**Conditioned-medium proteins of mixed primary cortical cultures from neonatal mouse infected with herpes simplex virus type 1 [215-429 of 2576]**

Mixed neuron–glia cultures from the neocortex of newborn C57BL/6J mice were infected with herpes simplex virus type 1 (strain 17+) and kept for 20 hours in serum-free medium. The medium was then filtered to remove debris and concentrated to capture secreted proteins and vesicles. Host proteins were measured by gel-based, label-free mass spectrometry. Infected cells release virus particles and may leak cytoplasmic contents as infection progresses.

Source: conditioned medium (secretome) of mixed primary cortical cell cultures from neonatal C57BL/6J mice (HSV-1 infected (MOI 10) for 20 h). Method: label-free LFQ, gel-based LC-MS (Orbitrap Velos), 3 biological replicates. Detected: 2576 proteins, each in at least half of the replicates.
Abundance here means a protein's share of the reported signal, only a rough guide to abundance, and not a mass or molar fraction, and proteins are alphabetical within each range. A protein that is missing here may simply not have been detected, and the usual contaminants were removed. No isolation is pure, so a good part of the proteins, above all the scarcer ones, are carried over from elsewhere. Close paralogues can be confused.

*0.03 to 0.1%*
Ablim1 — annotated in: cytoplasm and cytoskeleton
Aco2 — annotated in: mitochondrion
Actr1a — annotated in: cytoplasm and cytoskeleton
Actr2 — annotated in: cytoplasm and cytoskeleton
Afg2a — annotated in: cytoplasm and mitochondrion
Ak2 — annotated in: mitochondrion
Ap1b1 — annotated in: cytoplasmic vesicle and clathrin-coated vesicle membrane
Ap2a2 — annotated in: cell membrane and membrane
Arcn1 — annotated in: cytoplasm and Golgi
Arpc3 — annotated in: cytoplasm and cytoskeleton
Asrgl1 — annotated in: cytoplasm
Atp6v1b2 — annotated in: apical cell membrane and melanosome
Atp6v1e1 — annotated in: apical cell membrane and cytoplasmic vesicle
Atr — annotated in: nucleus and chromosome
Basp1 — annotated in: cell membrane and cell projection
Blmh — annotated in: cytoplasm and cytoplasmic granule
Bpnt1
Cab39 — annotated in: cytoplasm
Calu — annotated in: endoplasmic reticulum and Golgi
Caprin1 — annotated in: cytoplasm and cytoplasmic ribonucleoprotein granule
Capza1 — annotated in: cytoplasm and cytoskeleton
Capza2
Capzb — annotated in: cytoplasm and cytoskeleton
Casp3 — annotated in: cytoplasm
Cbr1 — annotated in: cytoplasm
Cbx1 — annotated in: nucleus
Cct3 — annotated in: cytoplasm
Cct5 — annotated in: cytoplasm and cytoskeleton
Cct7 — annotated in: cytoplasm
Cfl2 — annotated in: nucleus and cytoplasm
Chl1 — annotated in: cell membrane and secreted
Clic1 — annotated in: nucleus and cytoplasm
Clu — annotated in: secreted and nucleus
Cmpk1 — annotated in: nucleus and cytoplasm
Cndp2 — annotated in: cytoplasm
Cops3 — annotated in: cytoplasm and nucleus
Cops4 — annotated in: cytoplasm and nucleus
Coro1c — annotated in: cell membrane and cell projection
Crk — annotated in: cytoplasm and cell membrane
Cyrib — annotated in: membrane and mitochondrion
Dbn1 — annotated in: cytoplasm and cell projection
Dclk1
Dctn1 — annotated in: cytoplasm and cytoskeleton
Dcx — annotated in: cytoplasm and cell projection
Ddah2 — annotated in: cytoplasm and mitochondrion
Dld — annotated in: mitochondrion and nucleus
Dnpep — annotated in: cytoplasm
Dpp3 — annotated in: cytoplasm and cytosol
Dstn
Dynll2 — annotated in: cytoplasm and cytoskeleton
Eef1b
Efhd2 — annotated in: membrane raft
Eif3b — annotated in: cytoplasm and stress granule
Eif4a2
Eif5a — annotated in: cytoplasm and nucleus
Elavl1 — annotated in: cytoplasm and nucleus
Eno2 — annotated in: cytoplasm and cell membrane
Eppk1 — annotated in: cytoplasm and cytoskeleton
Erp29 — annotated in: endoplasmic reticulum and melanosome
Fkbp1a — annotated in: cytoplasm and cytosol
Flnb — annotated in: cytoplasm and cell cortex
Fth1 — annotated in: cytoplasm and cytoplasmic vesicle
Gap43 — annotated in: cell membrane and cell projection
Gda
Glrx3 — annotated in: cytoplasm and cytosol
Glud1 — annotated in: mitochondrion and endoplasmic reticulum
Glul — annotated in: cytoplasm and cytosol
Gm2a — annotated in: lysosome
Grb2 — annotated in: nucleus and cytoplasm
Gstm5 — annotated in: cytoplasm
Gsto1 — annotated in: cytoplasm and cytosol
Gstp1 — annotated in: cytoplasm and mitochondrion
H1-5 — annotated in: nucleus and chromosome
Hars1 — annotated in: cytoplasm
Hdgfl3 — annotated in: nucleus
Hdhd2
Hk1 — annotated in: mitochondrion and cytoplasm
Hmgcs1 — annotated in: cytoplasm
Hmgn2 — annotated in: nucleus and cytoplasm
Hnrnpc — annotated in: nucleus
Hnrnpf — annotated in: nucleus and nucleoplasm
Hnrnph1 — annotated in: nucleus and nucleoplasm
Hnrnpu — annotated in: nucleus and chromosome
Hspd1 — annotated in: mitochondrion
Hspe1 — annotated in: mitochondrion
Hsph1 — annotated in: cytoplasm and nucleus
Ide — annotated in: cytoplasm and cytosol
Idi1 — annotated in: peroxisome
Igfbp2 — annotated in: secreted
Ilf3 — annotated in: nucleus and nucleolus
Itpa — annotated in: cytoplasm
Jup — annotated in: cell junction and adherens junction
Kars1 — annotated in: cytoplasm and cytosol
Lasp1 — annotated in: cytoplasm and cell cortex
Lgals1 — annotated in: secreted and extracellular space
Lgals3 — annotated in: cytoplasm and nucleus
Lrp1 — annotated in: cell membrane and membrane
Lta4h — annotated in: cytoplasm
Lxn — annotated in: cytoplasm
Macf1 — annotated in: cytoplasm and cytoskeleton
Map4 — annotated in: cytoplasm and cytoskeleton
Mapk1 — annotated in: cytoplasm and cytoskeleton
Marcks — annotated in: cell membrane and cytoplasm
Marcksl1 — annotated in: cytoplasm and cytoskeleton
Matr3 — annotated in: nucleus
Me1 — annotated in: cytoplasm
Mthfd1 — annotated in: cytoplasm
Mtpn — annotated in: cytoplasm and nucleus
Myh10 — annotated in: cell projection and lamellipodium
Myl6
Naca — annotated in: cytoplasm and nucleus
Nap1l4 — annotated in: nucleus and cytoplasm
Nasp — annotated in: cytoplasm and nucleus
Naxe — annotated in: mitochondrion and secreted
Neo1 — annotated in: cell membrane
Nit2 — annotated in: cytoplasm
Nme1 — annotated in: cytoplasm and nucleus
Nono — annotated in: nucleus and nucleolus
Nrcam — annotated in: cell membrane and cell projection
Nrxn1 — annotated in: presynaptic cell membrane
Nsfl1c — annotated in: nucleus and Golgi
Nucks1 — annotated in: nucleus and chromosome
Nudt21 — annotated in: nucleus and cytoplasm
Oxct1 — annotated in: mitochondrion
Pafah1b1 — annotated in: cytoplasm and cytoskeleton
Pafah1b2 — annotated in: cytoplasm
Pafah1b3 — annotated in: cytoplasm
Pcbp1 — annotated in: nucleus and cytoplasm
Pcbp2 — annotated in: nucleus and cytoplasm
Pcna — annotated in: nucleus
Pdxk — annotated in: cytoplasm and cytosol
Pea15 — annotated in: cytoplasm
Pgm1 — annotated in: cytoplasm
Picalm — annotated in: cell membrane and membrane
Pitpna — annotated in: cytoplasm and nucleus
Pnp — annotated in: cytoplasm
Ppa1 — annotated in: cytoplasm
Ppid — annotated in: cytoplasm and nucleus
Ppp1r7 — annotated in: nucleus
Prdx3 — annotated in: mitochondrion and cytoplasm
Prep — annotated in: cytoplasm
Prpf3 — annotated in: nucleus
Psip1 — annotated in: nucleus
Psmb4 — annotated in: cytoplasm and nucleus
Psmd11
Psmd2
Psme1
Psme2
Psph — annotated in: cytoplasm and cytosol
Ptpa — annotated in: cytoplasm and nucleus
Puf60 — annotated in: nucleus
Pura — annotated in: nucleus
Purb — annotated in: nucleus
Qdpr
Rab11b — annotated in: recycling endosome membrane and cytoplasmic vesicle
Rab1a — annotated in: Golgi and endoplasmic reticulum
Rab7a — annotated in: cytoplasmic vesicle and phagosome membrane
Rac1/Rac2 — annotated in: cell membrane and melanosome
Ranbp1
Rbbp4 — annotated in: nucleus and chromosome
Rbm3 — annotated in: nucleus and cytoplasm
Rdx — annotated in: cell membrane and cytoplasm
Rpl10a — annotated in: cytoplasm
Rpl12 — annotated in: cytoplasm
Rpl6 — annotated in: cytoplasm and cytosol
Rplp0 — annotated in: nucleus and cytoplasm
Rps21 — annotated in: cytoplasm and cytosol
Rps28 — annotated in: cytoplasm and cytosol
Rps3 — annotated in: cytoplasm and nucleus
Rps4x — annotated in: cytoplasm and nucleus
Rpsa — annotated in: cell membrane and cytoplasm
Rtn1 — annotated in: endoplasmic reticulum and Golgi
Rtn4 — annotated in: endoplasmic reticulum and cell membrane
Sae1 — annotated in: nucleus
Scrn1 — annotated in: cytoplasm
Septin11 — annotated in: cytoplasm and cytoskeleton
Septin7 — annotated in: cytoplasm and chromosome
Serpine2 — annotated in: secreted and extracellular space
Serpinh1 — annotated in: endoplasmic reticulum
Sf3b1 — annotated in: nucleus
Slc1a3 — annotated in: cell membrane
Snrpa — annotated in: nucleus
Snrpd1 — annotated in: cytoplasm and cytosol
Snrpd3 — annotated in: cytoplasm and cytosol
Snrpe — annotated in: cytoplasm and cytosol
Sod2 — annotated in: mitochondrion
Sparcl1 — annotated in: secreted and extracellular space
Spen — annotated in: nucleus
Srm
Srsf1 — annotated in: cytoplasm and nucleus
St13 — annotated in: cytoplasm
Stip1 — annotated in: cytoplasm and nucleus
Sumo2 — annotated in: nucleus and pml body
Syncrip — annotated in: nucleus and nucleoplasm
Tagln — annotated in: cytoplasm
Tbca — annotated in: cytoplasm and cytoskeleton
Thop1 — annotated in: cytoplasm
Timp2 — annotated in: secreted
Tln1 — annotated in: cell projection and ruffle membrane
Tmsb10 — annotated in: cytoplasm and cytoskeleton
Tnc — annotated in: secreted and extracellular space
Tpm4 — annotated in: cytoplasm and cytoskeleton
Trim28 — annotated in: nucleus
Tsnax — annotated in: cytoplasm and perinuclear region
Tubb3 — annotated in: cytoplasm and cytoskeleton
Tubb5 — annotated in: cytoplasm and cytoskeleton
Twf1 — annotated in: cytoplasm and cytoskeleton
Txnl1 — annotated in: cytoplasm and nucleus
Txnrd1 — annotated in: cytoplasm
Ube2k — annotated in: cytoplasm
Ube2l3 — annotated in: nucleus and cytoplasm
Ugp2 — annotated in: cytoplasm
Usp5 — annotated in: cytoplasm and stress granule
Vcam1 — annotated in: cell membrane and secreted
Xpo1 — annotated in: cytoplasm and nucleus